24 hours of cold versus thermoneutrality: crude mitochondrial proteome of mouse brown fat

Wild-type mice were either kept at thermoneutrality (30 °C) or moved to 6 °C for 24 hours. Crude mitochondria were then isolated from interscapular brown adipose tissue. Cold drives heat production by UCP1 and starts remodeling of brown fat mitochondria. The crude fraction also contains lipid-droplet, ER and peroxisomal material.

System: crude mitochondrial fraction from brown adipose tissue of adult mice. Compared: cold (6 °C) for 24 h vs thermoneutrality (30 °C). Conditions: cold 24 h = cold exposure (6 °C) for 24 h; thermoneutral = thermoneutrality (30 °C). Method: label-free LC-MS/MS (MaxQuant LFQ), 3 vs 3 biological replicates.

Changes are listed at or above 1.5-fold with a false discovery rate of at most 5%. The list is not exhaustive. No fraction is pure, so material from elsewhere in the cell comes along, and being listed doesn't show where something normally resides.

Of 669 proteins tested, 51 were higher and 45 lower in “cold 24 h” than in “thermoneutral”.

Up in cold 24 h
Peroxisomal bifunctional enzyme (Ehhadh): 18×, 3/3 agree; Cytochrome c oxidase copper chaperone (Cox17): 5.6×, 3/3 agree; Mitochondrial import inner membrane translocase subunit Tim8 B (Timm8b): 4.3×, 3/3 agree; Cathepsin Z (Ctsz): 4×, 3/3 agree; Hexokinase-2 (Hk2): 3.5×, 3/3 agree; ATP-binding cassette sub-family D member 3 (Abcd3): 2.8×, 3/3 agree; Mitochondrial import inner membrane translocase subunit Tim13 (Timm13): 2.7×, 3/3 agree; Mitochondrial disaggregase (Clpb): 2.6×, 3/3 agree; Peroxisomal acyl-coenzyme A oxidase 1 (Acox1): 2.6×, 3/3 agree; Protein FAM136A (Fam136a): 2.5×, 3/3 agree; Cytochrome c oxidase assembly factor 7 (Coa7): 2.4×, 3/3 agree; Cytochrome b5 type B (Cyb5b): 2.4×, 2/2 agree; Sulfite oxidase, mitochondrial (Suox): 2.4×, 3/3 agree; Mitochondrial intermembrane space import and assembly protein 40 (Chchd4): 2.3×, 3/3 agree; Serine protease HTRA2, mitochondrial (Htra2): 2.3×, 3/3 agree; Fatty acid-binding protein 5 (Fabp5): 2.3×, 2/2 agree; Adenylate kinase 2, mitochondrial (Ak2): 2.2×, 3/3 agree; Holocytochrome c-type synthase (Hccs): 2.2×, 3/3 agree; Mitochondrial import inner membrane translocase subunit Tim8 A (Timm8a1): 2.1×, 3/3 agree; Mitochondrial brown fat uncoupling protein 1 (Ucp1): 2.1×, 3/3 agree; Coiled-coil-helix-coiled-coil-helix domain-containing protein 2 (Chchd2): 2.1×, 3/3 agree; Catalase (Cat): 2.1×, 3/3 agree; Very-long-chain 3-oxoacyl-CoA reductase (Hsd17b12): 2.1×, 3/3 agree; Lysophosphatidic acid phosphatase type 6 (Acp6): 2×, 3/3 agree; B-cell receptor-associated protein 31 (Bcap31): 2×, 3/3 agree; Sterol carrier protein 2 (Scp2): 1.9×, 3/3 agree; Regulator of microtubule dynamics protein 1 (Rmdn1): 1.9×, 3/3 agree; Regulator of microtubule dynamics protein 3 (Rmdn3): 1.8×, 3/3 agree; Mitochondrial potassium channel (Ccdc51): 1.8×, 3/3 agree.
Beta-2-glycoprotein 1 (Apoh): 1.8×, 3/3 agree; Adrenodoxin, mitochondrial (Fdx1): 1.8×, 3/3 agree; Presenilin-associated rhomboid-like protein, mitochondrial (Parl): 1.7×, 3/3 agree; Serine protease inhibitor A3K (Serpina3k): 1.7×, 3/3 agree; Peroxisomal multifunctional enzyme type 2 (Hsd17b4): 1.7×, 3/3 agree; Mitochondrial import receptor subunit TOM40 homolog (Tomm40): 1.7×, 3/3 agree; Ras-related protein Rab-1A (Rab1a): 1.6×, 3/3 agree; Mitochondrial import inner membrane translocase subunit Tim10 B (Timm10b): 1.6×, 3/3 agree; Sulfide:quinone oxidoreductase, mitochondrial (Sqor): 1.6×, 2/2 agree; Dehydrogenase/reductase SDR family member 7B (Dhrs7b): 1.6×, 3/3 agree; DnaJ homolog subfamily C member 11 (Dnajc11): 1.6×, 3/3 agree; Peptidyl-prolyl cis-trans isomerase A (Ppia): 1.6×, 3/3 agree; ATP synthase F(0) complex subunit 8 (Mtatp8): 1.6×, 3/3 agree; Outer mitochondrial transmembrane helix translocase (Atad1): 1.6×, 3/3 agree; Isocitrate dehydrogenase [NADP] cytoplasmic (Idh1): 1.5×, 3/3 agree; Mitochondrial import receptor subunit TOM70 (Tomm70): 1.5×, 3/3 agree; Pyrroline-5-carboxylate reductase 2 (Pycr2): 1.5×, 3/3 agree; Stress-70 protein, mitochondrial (Hspa9): 1.5×, 3/3 agree; Mitochondrial inner membrane m-AAA protease component AFG3L1 (Afg3l1): 1.5×, 2/2 agree.

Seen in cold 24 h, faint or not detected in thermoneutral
Cytochrome c oxidase subunit 1 (Mtco1): 3/3 replicates; Glycerol kinase (Gk): 3/3 replicates; Adipocyte plasma membrane-associated protein (Apmap): 3/3 replicates.

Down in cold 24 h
Perilipin-4 (Plin4): 9×, 3/3 agree; Hormone-sensitive lipase (Lipe): 2.8×, 3/3 agree; AHNAK nucleoprotein (Ahnak): 2.8×, 3/3 agree; Epimerase family protein SDR39U1 (Sdr39u1): 2.8×, 3/3 agree; Large ribosomal subunit protein mL41 (Mrpl41): 2.8×, 2/2 agree; Methyltransferase like 7A1 (Tmt1a): 2.6×, 3/3 agree; Atypical kinase COQ8A, mitochondrial (Coq8a): 2.3×, 3/3 agree; Histone H1.2 (H1-2): 2.3×, 3/3 agree; Bifunctional coenzyme A synthase (Coasy): 2.2×, 3/3 agree; Monoglyceride lipase (Mgll): 2.2×, 3/3 agree; Ras-related C3 botulinum toxin substrate 1 (Rac1/Rac3/Rac2): 2.1×, 3/3 agree; NAD(P)H oxidoreductase RTN4IP1, mitochondrial (Rtn4ip1): 2.1×, 3/3 agree; Perilipin-1 (Plin1): 2.1×, 3/3 agree; Phytanoyl-CoA dioxygenase, peroxisomal (Phyh): 2×, 3/3 agree; Elongation factor Tu, mitochondrial (Tufm): 2×, 3/3 agree; Ubiquinol-cytochrome-c reductase complex assembly factor 3 (Uqcc3): 2×, 3/3 agree; Probable D-lactate dehydrogenase, mitochondrial (Ldhd): 2×, 3/3 agree; Glutamine synthetase (Glul): 2×, 2/2 agree; Vimentin (Vim): 1.8×, 3/3 agree; 2-oxoisovalerate dehydrogenase subunit alpha, mitochondrial (Bckdha): 1.8×, 3/3 agree; Ubiquinone biosynthesis monooxygenase COQ6, mitochondrial (Coq6): 1.8×, 3/3 agree; AFG1-like ATPase (Afg1l): 1.8×, 3/3 agree; Actin, cytoplasmic 2 (Actg1): 1.8×, 3/3 agree; Histone H2B type 1-P (Hist1h2bp/H2bc12/H2bc3/…): 1.8×, 3/3 agree; Large ribosomal subunit protein mL46 (Mrpl46): 1.7×, 3/3 agree; Cathepsin B (Ctsb): 1.7×, 3/3 agree; Decorin (Dcn): 1.7×, 3/3 agree.
Neutral amino acid transporter B(0) (Slc1a5): 1.6×, 2/2 agree; EH domain-containing protein 2 (Ehd2): 1.6×, 3/3 agree; Methylmalonyl-CoA epimerase, mitochondrial (Mcee): 1.6×, 2/2 agree; Metalloreductase STEAP4 (Steap4): 1.6×, 3/3 agree; 2-methoxy-6-polyprenyl-1,4-benzoquinol methylase, mitochondrial (Coq5): 1.6×, 3/3 agree; Ras-related protein Rap-1A (Rap1a/Rap1b): 1.6×, 3/3 agree; Small ribosomal subunit protein uS9m (Mrps9): 1.6×, 3/3 agree; Large ribosomal subunit protein uL11m (Mrpl11): 1.6×, 3/3 agree; Kynurenine--oxoglutarate transaminase 3 (Kyat3): 1.6×, 3/3 agree; EH domain-containing protein 1 (Ehd1): 1.6×, 3/3 agree; Carboxylesterase 1D (Ces1d): 1.6×, 3/3 agree; Cytochrome b-c1 complex subunit 9 (Uqcr10): 1.5×, 3/3 agree; 2-oxoisovalerate dehydrogenase subunit beta, mitochondrial (Bckdhb): 1.5×, 3/3 agree; Caveolae-associated protein 1 (Cavin1): 1.5×, 3/3 agree; 5-aminolevulinate synthase, non-specific, mitochondrial (Alas1): 1.5×, 3/3 agree; Spectrin alpha chain, non-erythrocytic 1 (Sptan1): 1.5×, 3/3 agree.

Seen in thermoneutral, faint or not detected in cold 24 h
Cathepsin F (Ctsf): 3/3 replicates; NADH dehydrogenase [ubiquinone] 1 beta subcomplex subunit 1 (Ndufb1): 3/3 replicates.

UCP1 is higher after a day of cold. So are the small intermembrane-space translocases (TIM8A, TIM8B, TIM10B, TIM13) and CHCHD4, which suggests stepped-up protein import into mitochondria. Peroxisomal fatty-acid oxidation proteins (EHHADH, ACOX1, ABCD3, catalase) also rise, while lipid-droplet proteins perilipin-1, perilipin-4 and hormone-sensitive lipase fall.